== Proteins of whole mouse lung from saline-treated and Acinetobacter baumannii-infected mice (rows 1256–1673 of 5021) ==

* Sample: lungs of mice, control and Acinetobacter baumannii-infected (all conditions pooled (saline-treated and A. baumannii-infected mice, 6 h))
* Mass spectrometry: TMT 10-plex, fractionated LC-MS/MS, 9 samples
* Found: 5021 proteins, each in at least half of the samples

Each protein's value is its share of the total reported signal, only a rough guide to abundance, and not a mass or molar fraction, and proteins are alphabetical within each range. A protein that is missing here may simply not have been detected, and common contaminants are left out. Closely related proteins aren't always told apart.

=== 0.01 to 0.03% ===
* ATP-dependent translocase ABCB1 (Abcb1a) [P21447]
* Putative protein-lysine deacylase ABHD14B (Abhd14b) [Q8VCR7]
* Actin-binding LIM protein 3 (Ablim3) [Q69ZX8]
* Short-chain specific acyl-CoA dehydrogenase, mitochondrial (Acads) [Q07417]
* Acyl-coenzyme A thioesterase 9, mitochondrial (Acot9/Acot10) [Q9R0X4]
* Alpha-centractin (Actr1a) [P61164]
* Acylphosphatase-1 (Acyp1) [P56376]
* Adenylosuccinate lyase (Adsl) [P54822]
* Mitochondrial inner membrane m-AAA protease component AFG3L2 (Afg3l2) [Q8JZQ2]
* Acylglycerol kinase, mitochondrial (Agk) [Q9ESW4]
* Protein argonaute-1 (Ago1) [Q8CJG1]
* 1-acyl-sn-glycerol-3-phosphate acyltransferase gamma (Agpat3) [Q9D517]
* Alkyldihydroxyacetonephosphate synthase, peroxisomal (Agps) [Q8C0I1]
* Adenylate kinase 2, mitochondrial (Ak2) [Q9WTP6]
* Aldo-keto reductase family 1, member B10 (aldose reductase) (Akr1b10) [D3Z494]
* Protein AMBP (Ambp) [Q07456]
* Serine/threonine-protein phosphatase 6 regulatory ankyrin repeat subunit B (Ankrd44) [B2RXR6]
* Amine oxidase [copper-containing] 3 (Aoc3) [O70423]
* AP-1 complex subunit mu-1 (Ap1m1) [P35585]
* MICOS complex subunit Mic27 (Apool) [Q78IK4]
* ADP-ribosylation factor GTPase-activating protein 2 (Arfgap2) [Q99K28]
* Brefeldin A-inhibited guanine nucleotide-exchange protein 2 (Arfgef2) [A2A5R2]
* Rho GTPase-activating protein 25 (Arhgap25) [Q8BYW1]
* Rho GTPase-activating protein 29 (Arhgap29) [Q8CGF1]
* Rho GDP-dissociation inhibitor 2 (Arhgdib) [Q61599]
* ADP-ribosylation factor-like protein 8A (Arl8a) [Q8VEH3]
* Armadillo repeat-containing protein 8 (Armc8) [Q9DBR3]
* Actin-related protein 2/3 complex subunit 5 (Arpc5) [Q3UC32]
* Arf-GAP with SH3 domain, ANK repeat and PH domain-containing protein 1 (Asap1) [Q9QWY8]
* Aspartyl/asparaginyl beta-hydroxylase (Asph) [Q8BSY0]
* Ubiquitin-like-conjugating enzyme ATG3 (Atg3) [Q9CPX6]
* Ubiquitin-like modifier-activating enzyme ATG7 (Atg7) [Q9D906]
* Endoplasmic reticulum transmembrane helix translocase (Atp13a1) [Q9EPE9]
* Sodium/potassium-transporting ATPase subunit beta-3 (Atp1b3) [P97370]
* ATP synthase peripheral stalk subunit d, mitochondrial (Atp5pd) [Q9DCX2]
* ATP synthase peripheral stalk subunit F6, mitochondrial (Atp5pf) [P97450]
* V-type proton ATPase subunit H (Atp6v1h) [A0A0A6YWP6]
* Ataxin-10 (Atxn10) [P28658]
* BAG family molecular chaperone regulator 3 (Bag3) [Q9JLV1]
* BAR/IMD domain-containing adapter protein 2-like 1 (Baiap2l1) [Q9DBJ3]
* Tyrosine-protein kinase BAZ1B (Baz1b) [Q9Z277]
* Protein bicaudal D homolog 2 (Bicd2) [Q921C5]
* Dual E2 ubiquitin-conjugating enzyme/E3 ubiquitin-protein ligase BIRC6 (Birc6) [O88738]
* Biliverdin reductase A (Blvra) [Q9CY64]
* Bone morphogenetic protein receptor type-2 (Bmpr2) [O35607]
* Mitotic checkpoint protein BUB3 (Bub3) [Q9WVA3]
* Complement component C6 (C6) [E9Q6D8]
* Calcitonin gene-related peptide type 1 receptor (Calcrl) [Q9R1W5]
* Calcium/calmodulin-dependent protein kinase type II subunit gamma (Camk2g) [Q923T9]
* Caprin-1 (Caprin1) [Q60865]
* F-actin-capping protein subunit alpha-1 (Capza1) [P47753]
* Caveolin-2 (Cav2) [Q9WVC3]
* Chromobox protein homolog 3 (Cbx3) [P23198]
* Coiled-coil and C2 domain-containing protein 1B (Cc2d1b) [Q8BRN9]
* Cell division cycle and apoptosis regulator protein 1 (Ccar1) [Q8CH18]
* Coiled-coil domain-containing protein 141 (Ccdc141) [E9Q8Q6]
* Coiled-coil domain-containing protein 22 (Ccdc22) [Q9JIG7]
* CD177 antigen (Cd177) [Q8R2S8]
* Leukocyte surface antigen CD47 (Cd47) [Q61735]
* CD74 antigen (Invariant polypeptide of major histocompatibility complex, class II antigen-associated) (Cd74) [Q545Y5]
* CD9 antigen (Cd9) [P40240]
* Cadherin-11 (Cdh11) [P55288]
* Cadherin-13 (Cdh13) [Q9WTR5]
* MICOS complex subunit Mic19 (Chchd3) [Q9CRB9]
* Charged multivesicular body protein 4b (Chmp4b) [Q9D8B3]
* CDGSH iron-sulfur domain-containing protein 1 (Cisd1) [Q91WS0]
* Creatine kinase S-type, mitochondrial (Ckmt2) [Q6P8J7]
* Clathrin light chain A (Clta) [O08585]
* UMP-CMP kinase 2, mitochondrial (Cmpk2) [Q3U5Q7]
* Conserved oligomeric Golgi complex subunit 6 (Cog6) [Q8R3I3]
* Collagen alpha-1(XVIII) chain (Col18a1) [P39061]
* Catechol O-methyltransferase (Comt) [O88587]
* COP9 signalosome complex subunit 4 (Cops4) [O88544]
* COP9 signalosome complex subunit 5 (Cops5) [O35864]
* COP9 signalosome complex subunit 6 (Cops6) [O88545]
* Coactosin-like protein (Cotl1) [Q9CQI6]
* Cytochrome c oxidase subunit 2 (COX2) [Q7JD03]
* Cytochrome c oxidase subunit 5A, mitochondrial (Cox5a) [P12787]
* Cytochrome c oxidase subunit 5B, mitochondrial (Cox5b) [P19536]
* Carboxypeptidase M (Cpm) [Q80V42]
* Oxygen-dependent coproporphyrinogen-III oxidase, mitochondrial (Cpox) [P36552]
* Cysteine-rich protein 2 (Crip2) [Q9DCT8]
* Crk-like protein (Crkl) [P47941]
* Lambda-crystallin homolog (Cryl1) [Q99KP3]
* Cysteine sulfinic acid decarboxylase (Csad) [Q9DBE0]
* Cysteine and glycine-rich protein 2 (Csrp2) [P97314]
* C-terminal-binding protein 1 (Ctbp1) [O88712]
* Dipeptidyl peptidase 1 (Ctsc) [P97821]
* Cathepsin S (Ctss) [O70370]
* C-X-C motif chemokine 15 (Cxcl15) [Q9WVL7]
* NADPH oxidase 2 (Cybb) [Q61093]
* Cytochrome c1, heme protein, mitochondrial (Cyc1) [Q9D0M3]
* CYFIP-related Rac1 interactor B (Cyrib) [Q921M7]
* Disabled homolog 2-interacting protein (Dab2ip) [Q3UHC7]
* Drebrin-like protein (Dbnl) [Q62418]
* L-xylulose reductase (Dcxr) [Q91X52]
* ATP-dependent RNA helicase DDX19A (Ddx19a) [Q61655]
* Nucleolar RNA helicase 2 (Ddx21) [Q9JIK5]
* Protein DEK (Dek) [Q7TNV0]
* Dehydrogenase/reductase SDR family member 11 (Dhrs11) [Q3U0B3]
* Dehydrogenase/reductase SDR family member 7 (Dhrs7) [Q9CXR1]
* Disks large homolog 1 (Dlg1) [Q811D0]
* DnaJ heat shock protein family (Hsp40) member C13 (Dnajc13) [G3X922]
* DnaJ homolog subfamily C member 8 (Dnajc8) [Q6NZB0]
* Dedicator of cytokinesis protein 6 (Dock6) [Q8VDR9]
* Developmentally-regulated GTP-binding protein 2 (Drg2) [Q9QXB9]
* Dystonin (Dst) [Q91ZU6]
* Cytoplasmic dynein 1 intermediate chain 2 (Dync1i2) [O88487]
* Cytoplasmic dynein 1 light intermediate chain 2 (Dync1li2) [Q6PDL0]
* Endothelin-converting enzyme 1 (Ece1) [Q4PZA2]
* Extracellular matrix protein 1 (Ecm1) [Q61508]
* Proteasome adapter and scaffold protein ECM29 (Ecpas) [Q6PDI5]
* Elongation factor 1-beta (Eef1b) [O70251]
* Epidermal growth factor receptor (Egfr) [Q01279]
* Eukaryotic translation initiation factor 2 subunit 3, X-linked (Eif2s3x/Eif2s3y) [Q9Z0N1]
* Eukaryotic translation initiation factor 3 subunit F (Eif3f) [Q9DCH4]
* Eukaryotic translation initiation factor 3 subunit I (Eif3i) [Q9QZD9]
* Eukaryotic translation initiation factor 3 subunit J-A (Eif3j1/Eif3j2) [Q3UGC7]
* Eukaryotic translation initiation factor 3 subunit M (Eif3m) [Q99JX4]
* Eukaryotic translation initiation factor 4H (Eif4h) [Q9WUK2]
* Eukaryotic translation initiation factor 5A-1 (Eif5a) [P63242]
* Elongin-B (Elob) [P62869]
* Emerin (Emd) [O08579]
* Band 4.1-like protein 5 (Epb41l5) [Q8BGS1]
* Protein 4.2 (Epb42) [P49222]
* Erbin (Erbin) [Q80TH2]
* Enhancer of rudimentary homolog (Erh) [P84089]
* Endothelial cell-selective adhesion molecule (Esam) [Q925F2]
* Persulfide dioxygenase ETHE1, mitochondrial (Ethe1) [Q9DCM0]
* Fatty acid-binding protein, adipocyte (Fabp4) [P04117]
* Constitutive coactivator of PPAR-gamma-like protein 1 (FAM120A) [Q6A0A9]
* rRNA 2'-O-methyltransferase fibrillarin (Fbl) [P35550]
* F-BAR domain only protein 2 (Fcho2) [Q3UQN2]
* Farnesyl pyrophosphate synthase (Fdps) [Q920E5]
* FYVE, RhoGEF and PH domain-containing protein 5 (Fgd5) [Q80UZ0]
* FGGY carbohydrate kinase domain-containing protein (Fggy) [A2AJL3]
* FK506-binding protein 15 (Fkbp15) [Q6P9Q6]
* Peptidyl-prolyl cis-trans isomerase FKBP1A (Fkbp1a) [P26883]
* Peptidyl-prolyl cis-trans isomerase FKBP5 (Fkbp5) [Q64378]
* Peptidyl-prolyl cis-trans isomerase FKBP9 (Fkbp9) [Q9Z247]
* Leucine-rich repeat transmembrane protein FLRT3 (Flrt3) [Q8BGT1]
* Vascular endothelial growth factor receptor 1 (Flt1) [P35969]
* Formin-like protein 1 (Fmnl1) [Q9JL26]
* Formin-binding protein 1 (Fnbp1) [Q80TY0]
* Formin-binding protein 1-like (Fnbp1l) [Q8K012]
* Fascin (Fscn1) [Q61553]
* Ferritin heavy chain (Fth1) [P09528]
* RNA-binding protein FXR1 (Fxr1) [Q61584]
* FYVE and coiled-coil domain-containing protein 1 (Fyco1) [Q8VDC1]
* Transcriptional repressor p66-beta (Gatad2b) [Q8VHR5]
* GRIP and coiled-coil domain-containing protein 2 (Gcc2) [Q8CHG3]
* Glutamine--fructose-6-phosphate aminotransferase [isomerizing] 1 (Gfpt1) [P47856]
* GRB10-interacting GYF protein 2 (Gigyf2) [Q6Y7W8]
* Lactoylglutathione lyase (Glo1) [Q9CPU0]
* GMP synthase [glutamine-hydrolyzing] (Gmps) [Q3THK7]
* Guanine nucleotide-binding protein G(I)/G(S)/G(T) subunit beta-1 (Gnb1) [P62874]
* Guanine nucleotide-binding protein G(I)/G(S)/G(O) subunit gamma-11 (Gng11) [P61953]
* Guanine nucleotide-binding protein G(I)/G(S)/G(O) subunit gamma-12 (Gng12) [Q9DAS9]
* Golgin subfamily A member 4 (Golga4) [Q91VW5]
* Glycerol-3-phosphate dehydrogenase [NAD(+)], cytoplasmic (Gpd1) [P13707]
* Phospholipid hydroperoxide glutathione peroxidase GPX4 (Gpx4) [O70325]
* Glyoxylate reductase/hydroxypyruvate reductase (Grhpr) [Q91Z53]
* General transcription factor II-I (Gtf2i) [Q9ESZ8]
* PTB domain-containing engulfment adapter protein 1 (Gulp1) [Q8K2A1]
* 3-hydroxyisobutyrate dehydrogenase, mitochondrial (Hibadh) [Q99L13]
* Heme oxygenase 2 (Hmox2) [O70252]
* Heterogeneous nuclear ribonucleoprotein H3 (Hnrnph3) [D3YWT1]
* Homer protein homolog 3 (Homer3) [Q99JP6]
* 15-hydroxyprostaglandin dehydrogenase [NAD(+)] (Hpgd) [Q8VCC1]
* Histidine-rich glycoprotein (Hrg) [Q9ESB3]
* Estradiol 17-beta-dehydrogenase 11 (Hsd17b11) [Q9EQ06]
* Very-long-chain 3-oxoacyl-CoA reductase (Hsd17b12) [O70503]
* Huntingtin (Htt) [P42859]
* Isoleucine--tRNA ligase, cytoplasmic (Iars1) [Q8BU30]
* Intercellular adhesion molecule 2 (Icam2) [P35330]
* Isopentenyl-diphosphate Delta-isomerase 1 (Idi1) [P58044]
* Igh protein (Igh) [Q6PJA7]
* Inosine-5'-monophosphate dehydrogenase 2 (Impdh2) [P24547]
* Importin-9 (Ipo9) [Q91YE6]
* Ras GTPase-activating-like protein IQGAP2 (Iqgap2) [Q3UQ44]
* IQ motif and SEC7 domain-containing protein 1 (Iqsec1) [Q8R0S2]
* IST1 homolog (Ist1) [Q9CX00]
* Inositol-3-phosphate synthase 1 (Isyna1) [Q9JHU9]
* Integrin alpha-2 (Itga2) [Q62469]
* Integrin alpha-L (Itgal) [P24063]
* Kinase (Itpkb) [B2RXC2]
* Inositol 1,4,5-trisphosphate-gated calcium channel ITPR3 (Itpr3) [P70227]
* Tyrosine-protein kinase JAK1 (Jak1) [P52332]
* KH domain-containing, RNA-binding, signal transduction-associated protein 1 (Khdrbs1) [Q60749]
* Kinesin-like protein KIF1C (Kif1c) [O35071]
* Kinesin light chain 2 (Klc2) [O88448]
* Plasma kallikrein (Klkb1) [P26262]
* Lysosome-associated membrane glycoprotein 1 (Lamp1) [P11438]
* Galectin-9 (Lgals9) [O08573]
* Lethal(2) giant larvae protein homolog 1 (Llgl1) [Q80Y17]
* Leucyl-cystinyl aminopeptidase (Lnpep) [Q8C129]
* Lysyl oxidase homolog 1 (Loxl1) [P97873]
* Lysophosphatidylcholine acyltransferase 1 (Lpcat1) [Q3TFD2]
* Lipopolysaccharide-responsive and beige-like anchor protein (Lrba) [Q9ESE1]
* Low-density lipoprotein receptor-related protein 2 (Lrp2) [A2ARV4]
* Leucine-rich repeat-containing protein 57 (Lrrc57) [Q9D1G5]
* Volume-regulated anion channel subunit LRRC8A (Lrrc8a) [Q80WG5]
* Putative RNA-binding protein Luc7-like 2 (Luc7l2) [Q7TNC4]
* Luc7-like protein 3 (Luc7l3) [Q5SUF2]
* Lysozyme C-1 (Lyz1) [P17897]
* Dolichyl-diphosphooligosaccharide--protein glycosyltransferase subunit MAGT1 (Magt1) [Q9CQY5]
* Microtubule-associated protein 1B (Map1b) [P14873]
* Dual specificity mitogen-activated protein kinase kinase 2 (Map2k2) [Q63932]
* Dual specificity mitogen-activated protein kinase kinase 4 (Map2k4) [P47809]
* Methylcrotonoyl-CoA carboxylase beta chain, mitochondrial (Mccc2) [Q3ULD5]
* NAD-dependent malic enzyme, mitochondrial (Me2) [Q99KE1]
* Methionine aminopeptidase 2 (Metap2) [O08663]
* Microsomal glutathione S-transferase 1 (Mgst1) [Q91VS7]
* [F-actin]-monooxygenase MICAL1 (Mical1) [Q8VDP3]
* Malectin (Mlec) [Q6ZQI3]
* Metastasis-associated protein MTA2 (Mta2) [Q9R190]
* Microtubule cross-linking factor 1 (Mtcl1) [Q3UHU5]
* Myotrophin (Mtpn) [P62774]
* Exosome RNA helicase MTR4 (Mtrex) [Q9CZU3]
* Matrix remodeling-associated protein 8 (Mxra8) [Q9DBV4]
* Myb-binding protein 1A (Mybbp1a) [Q7TPV4]
* Myosin VC (Myo5c) [E9Q1F5]
* Nucleosome assembly protein 1-like 1 (Nap1l1) [P28656]
* Gamma-soluble NSF attachment protein (Napg) [Q9CWZ7]
* Nicastrin (Ncstn) [P57716]
* NADH dehydrogenase [ubiquinone] 1 alpha subcomplex subunit 13 (Ndufa13) [Q9ERS2]
* NADH dehydrogenase [ubiquinone] 1 beta subcomplex subunit 10 (Ndufb10) [Q9DCS9]
* NADH dehydrogenase [ubiquinone] iron-sulfur protein 2, mitochondrial (Ndufs2) [Q91WD5]
* NADH dehydrogenase [ubiquinone] iron-sulfur protein 3, mitochondrial (Ndufs3) [Q9DCT2]
* Serine/threonine-protein kinase Nek9 (Nek9) [Q8K1R7]
* Nexilin (Nexn) [Q7TPW1]
* NHL repeat-containing protein 2 (Nhlrc2) [Q8BZW8]
* Protein NipSnap homolog 2 (Nipsnap2) [O55126]
* N-myc-interactor (Nmi) [O35309]
* Nostrin (Nostrin) [Q6WKZ7]
* NEDD8 ultimate buster 1 (Nub1) [P54729]
* Cleavage and polyadenylation specificity factor subunit 5 (Nudt21) [Q9CQF3]
* Nuclear pore membrane glycoprotein 210 (Nup210) [Q9QY81]
* Nuclear pore complex protein Nup93 (Nup93) [Q8BJ71]
* Mimecan (Ogn) [Q62000]
* UDP-N-acetylglucosamine--peptide N-acetylglucosaminyltransferase 110 kDa subunit (Ogt) [Q8CGY8]
* Obg-like ATPase 1 (Ola1) [Q9CZ30]
* Oxysterol-binding protein-related protein 6 (Osbpl6) [Q8BXR9]
* Phosphofurin acidic cluster sorting protein 1 (Pacs1) [Q8K212]
* Phosphoenolpyruvate carboxykinase [GTP], mitochondrial (Pck2) [Q8BH04]
* Choline-phosphate cytidylyltransferase A (Pcyt1a) [P49586]
* Programmed cell death protein 5 (Pdcd5) [P56812]
* cGMP-inhibited 3',5'-cyclic phosphodiesterase 3A (Pde3a) [Q9Z0X4]
* Pyridoxal kinase (Pdxk) [Q8K183]
* Inactive tyrosine-protein kinase PEAK1 (Peak1) [Q69Z38]
* Xaa-Pro dipeptidase (Pepd) [Q11136]
* ATP-dependent 6-phosphofructokinase, liver type (Pfkl) [P12382]
* ATP-dependent 6-phosphofructokinase, platelet type (Pfkp) [Q9WUA3]
* 6-phosphogluconolactonase (Pgls) [Q9CQ60]
* Phosphoacetylglucosamine mutase (Pgm3) [Q9CYR6]
* Phosphoglucomutase-like protein 5 (Pgm5) [Q8BZF8]
* Phosphatidylinositol-binding clathrin assembly protein (Picalm) [Q7M6Y3]
* Phosphoinositide 3-kinase regulatory subunit 4 (Pik3r4) [Q8VD65]
* Serine/threonine-protein kinase N2 (Pkn2) [Q8BWW9]
* Pleckstrin (Plek) [Q9JHK5]
* Perilipin-3 (Plin3) [Q9DBG5]
* Perilipin-4 (Plin4) [O88492]
* Procollagen-lysine,2-oxoglutarate 5-dioxygenase 1 (Plod1) [Q9R0E2]
* Plastin-1 (Pls1) [Q3V0K9]
* Phospholipid scramblase 1 (Plscr1) [Q9JJ00]
* Plexin-A1 (Plxna1) [P70206]
* Protein PML (Pml) [Q60953]
* Peptidyl-prolyl cis-trans isomerase C (Ppic) [P30412]
* Protein phosphatase 1 regulatory subunit 12C (Ppp1r12c) [Q3UMT1]
* Serine/threonine-protein phosphatase 2A 55 kDa regulatory subunit B alpha isoform (Ppp2r2a) [Q6P1F6]
* Serine/threonine-protein phosphatase 2A 56 kDa regulatory subunit alpha isoform (Ppp2r5a) [Q6PD03]
* Palmitoyl-protein thioesterase 1 (Ppt1) [O88531]
* cAMP-dependent protein kinase catalytic subunit alpha (Prkaca) [P05132]
* cAMP-dependent protein kinase type I-alpha regulatory subunit (Prkar1a) [Q9DBC7]
* Protein kinase C alpha type (Prkca) [P20444]
* cGMP-dependent protein kinase 1 (Prkg1) [P0C605]
* Pre-mRNA-processing factor 19 (Prpf19) [Q99KP6]
* Ribose-phosphate pyrophosphokinase 1 (Prps1) [Q9D7G0]
* Protein PRRC2C (Prrc2c) [Q3TLH4]
* Proteasome subunit beta type-1 (Psmb1) [O09061]
* Proteasome subunit beta type-10 (Psmb10) [O35955]
* 26S proteasome non-ATPase regulatory subunit 12 (Psmd12) [Q9D8W5]
* 26S proteasome non-ATPase regulatory subunit 4 (Psmd4) [O35226]
* Paraspeckle component 1 (Pspc1) [Q8R326]
* Prostaglandin reductase 1 (Ptgr1) [Q91YR9]
* Prostaglandin G/H synthase 1 (Ptgs1) [P22437]
* Serine/threonine-protein phosphatase 2A activator (Ptpa) [P58389]
* Tyrosine-protein phosphatase non-receptor type 6 (Ptpn6) [P29351]
* Receptor-type tyrosine-protein phosphatase beta (Ptprb) [B2RU80]
* Receptor-type tyrosine-protein phosphatase mu (Ptprm) [P28828]
* Transcriptional regulator protein Pur-beta (Purb) [O35295]
* Dihydropteridine reductase (Qdpr) [Q8BVI4]
* Ras-related protein Rab-21 (Rab21) [P35282]
* Ras-related protein Rab-35 (Rab35) [Q6PHN9]
* Ras-related protein Ral-B (Ralb) [Q9JIW9]
* Ras GTPase-activating protein 3 (Rasa3) [Q60790]
* Retinol-binding protein 4 (Rbp4) [Q00724]
* RalBP1-associated Eps domain-containing protein 1 (Reps1) [O54916]
* E3 ubiquitin-protein ligase RNF213 (Rnf213) [E9Q555]
* Large ribosomal subunit protein uL13 (Rpl13a) [P19253]
* Large ribosomal subunit protein eL21 (Rpl21) [O09167]
* Large ribosomal subunit protein uL14 (Rpl23) [P62830]
* Large ribosomal subunit protein uL24 (Rpl26) [P61255]
* Large ribosomal subunit protein eL33 (Rpl35a) [O55142]
* Large ribosomal subunit protein eL36 (Rpl36) [P47964]
* Large ribosomal subunit protein eL42 (Rpl36a) [P83882]
* Large ribosomal subunit protein uL30 (Rpl7) [P14148]
* Large ribosomal subunit protein eL8 (Rpl7a) [P12970]
* Large ribosomal subunit protein uL2 (Rpl8) [P62918]
* Large ribosomal subunit protein uL6 (Rpl9) [P51410]
* Small ribosomal subunit protein uS15 (Rps13) [P62301]
* Small ribosomal subunit protein uS9 (Rps16) [P14131]
* Small ribosomal subunit protein eS24 (Rps24) [P62849]
* Small ribosomal subunit protein eS27-like (Rps27l) [Q6ZWY3]
* Small ribosomal subunit protein eS8 (Rps8) [P62242]
* Small ribosomal subunit protein uS4 (Rps9) [Q6ZWN5]
* Protein S100-A10 (S100a10) [P08207]
* Protein S100-A11 (S100a11) [P50543]
* Protein S100-A8 (S100a8) [P27005]
* Phosphatidylinositol-3-phosphatase SAC1 (Sacm1l) [Q9EP69]
* Sorting and assembly machinery component 50 homolog (Samm50) [Q8BGH2]
* Small COPII coat GTPase SAR1A (Sar1a) [P36536]
* Sarcosine dehydrogenase, mitochondrial (Sardh) [Q99LB7]
* Specifically androgen-regulated gene protein (Sarg) [Q8BI29]
* SAP domain-containing ribonucleoprotein (Sarnp) [Q9D1J3]
* U4/U6.U5 tri-snRNP-associated protein 1 (Sart1) [Q9Z315]
* Spliceosome associated factor 3, U4/U6 recycling protein (Sart3) [Q9JLI8]
* Secretory carrier-associated membrane protein 3 (Scamp3) [O35609]
* Uteroglobin (Scgb1a1) [Q06318]
* Selenocysteine lyase (Scly) [Q9JLI6]
* Retinoid-inducible serine carboxypeptidase (Scpep1) [Q920A5]
* Protein scribble homolog (Scrib) [Q80U72]
* Protein SEC13 homolog (Sec13) [Q9D1M0]
* SEC14-like protein 4 (Sec14l4) [Q8R0F9]
* SERPIN domain-containing protein (Serpina3h) [Q3U1B7]
* Alpha-2-antiplasmin (Serpinf2) [Q61247]
* Splicing factor 3A subunit 1 (Sf3a1) [Q8K4Z5]
* Splicing factor 3A subunit 3 (Sf3a3) [Q9D554]
* Surfactant protein C (Sftpc) [P21841]
* Pulmonary surfactant-associated protein D (Sftpd) [P50404]
* Small glutamine-rich tetratricopeptide repeat-containing protein alpha (Sgta) [Q8BJU0]
* Serine hydroxymethyltransferase, mitochondrial (Shmt2) [Q9CZN7]
* Shroom3 protein (Shroom3) [B7ZNA0]
* Mitochondrial dicarboxylate carrier (Slc25a10) [Q9QZD8]
* Mitochondrial 2-oxoglutarate/malate carrier protein (Slc25a11) [Q9CR62]
* Mitochondrial carnitine/acylcarnitine carrier protein (Slc25a20) [Q9Z2Z6]
* Amino acid transporter heavy chain SLC3A2 (Slc3a2) [P10852]
* Choline transporter-like protein 2 (Slc44a2) [Q8BY89]
* Stromal membrane-associated protein 1 (Smap1) [Q91VZ6]
* SWI/SNF-related matrix-associated actin-dependent regulator of chromatin subfamily A member 2 (Smarca2) [Q6DIC0]
* SWI/SNF-related matrix-associated actin-dependent regulator of chromatin subfamily A member 5 (Smarca5) [Q91ZW3]
* Structural maintenance of chromosomes flexible hinge domain-containing protein 1 (Smchd1) [Q6P5D8]
* Alpha-synuclein (Snca) [O55042]
* Small nuclear ribonucleoprotein-associated protein B (Snrpb/Snrpn) [P27048]
* U2 small nuclear ribonucleoprotein B'' (Snrpb2) [Q9CQI7]
* Beta-1-syntrophin (Sntb1) [Q99L88]
* Sorting nexin-4 (Snx4) [Q91YJ2]
* Sorting nexin-5 (Snx5) [Q9D8U8]
* Sortilin (Sort1) [Q6PHU5]
* SPARC-like protein 1 (Sparcl1) [P70663]
* Spartin (Spart) [Q8R1X6]
* Mitochondria-eating protein (Spata18) [Q0P557]
* Signal recognition particle subunit SRP72 (Srp72) [F8VQC1]
* Signal recognition particle receptor subunit alpha (Srpra) [Q9DBG7]
* Signal recognition particle receptor subunit beta (Srprb) [P47758]
* Serine/arginine-rich splicing factor 2 (Srsf2) [Q62093]
* Serine/arginine-rich splicing factor 4 (Srsf4) [Q8VE97]
* FACT complex subunit SSRP1 (Ssrp1) [Q08943]
* Signal transducer and activator of transcription 5B (Stat5b) [P42232]
* Serine/threonine-protein kinase 10 (Stk10) [O55098]
* Syntaxin-12 (Stx12) [Q9ER00]
* Syntaxin-binding protein 2 (Stxbp2) [Q64324]
* Synaptojanin-1 (Synj1) [Q8CHC4]
* Synaptopodin (Synpo) [Q8CC35]
* Transforming acidic coiled-coil-containing protein 1 (Tacc1) [Q6Y685]
* Antigen peptide transporter 1 (Tap1) [P21958]
* Antigen peptide transporter 2 (Tap2) [Q61228]
* Tapasin (Tapbp) [Q9R233]
* Deoxyribonuclease TATDN1 (Tatdn1) [Q6P8M1]
* TBC1 domain family member 2B (Tbc1d2b) [Q3U0J8]
* Tubulin-specific chaperone A (Tbca) [P48428]
* Tubulin-folding cofactor B (Tbcb) [Q9D1E6]
* PB1 domain-containing protein (Tfg) [Q9D828]
* Thrombomodulin (Thbd) [P15306]
* Thyroid hormone receptor-associated protein 3 (Thrap3) [Q569Z6]
* THUMP domain-containing protein 1 (Thumpd1) [Q99J36]
* Tubulointerstitial nephritis antigen-like (Tinagl1) [Q99JR5]
* Translation machinery-associated protein 7 (Tma7) [Q8K003]
* Transmembrane p24-trafficking protein 7 (Tmed7) [D3YZZ5]
* Protein O-mannosyl-transferase TMTC3 (Tmtc3) [Q8BRH0]
* Protein disulfide-isomerase TMX3 (Tmx3) [Q8BXZ1]
* Troponin T, cardiac muscle (Tnnt2) [P50752]
* Mitochondrial import receptor subunit TOM70 (Tomm70) [Q9CZW5]
* Transformer-2 protein homolog beta (Tra2b) [P62996]
* Trafficking protein particle complex subunit 4 (Trappc4) [Q9ES56]
* E3 ubiquitin/ISG15 ligase TRIM25 (Trim25) [Q61510]
* Tripartite motif-containing protein 3 (Trim3) [Q9R1R2]
* Thyroid hormone receptor interactor 11 (Trip11) [E9Q512]
* E3 ubiquitin-protein ligase TRIP12 (Trip12) [G5E870]
* Tetratricopeptide repeat protein 38 (Ttc38) [A3KMP2]
* Tetratricopeptide repeat protein 7B (Ttc7b) [E9Q6P5]
* Terminal uridylyltransferase 7 (Tut7) [Q5BLK4]
* Thioredoxin reductase 1, cytoplasmic (Txnrd1) [Q9JMH6]
* UDP-N-acetylhexosamine pyrophosphorylase-like protein 1 (Uap1l1) [Q3TW96]
* Ubiquitin-associated protein 2-like (Ubap2l) [Q80X50]
* SUMO-conjugating enzyme UBC9 (Ube2i) [P63280]
* Ubiquitin-protein ligase E3A (Ube3a) [O08759]
* E3 UFM1-protein ligase 1 (Ufl1) [Q8CCJ3]
* Ubiquitin carboxyl-terminal hydrolase 14 (Usp14) [Q9JMA1]
* Ubiquitin carboxyl-terminal hydrolase 15 (Usp15) [Q8R5H1]
* Non-selective voltage-gated ion channel VDAC3 (Vdac3) [Q60931]
* WASH complex subunit 5 (Washc5) [Q8C2E7]
* WD repeat-containing protein 37 (Wdr37) [Q8CBE3]
* Serine/threonine-protein kinase WNK1 (Wnk1) [P83741]
* Xaa-Pro aminopeptidase 2 (Xpnpep2) [B1AVD1]
* Tyrosine-protein kinase Yes (Yes1) [Q04736]
* Zinc finger CCCH domain-containing protein 15 (Zc3h15) [Q3TIV5]
* Zinc finger CCCH-type antiviral protein 1 (Zc3hav1) [Q3UPF5]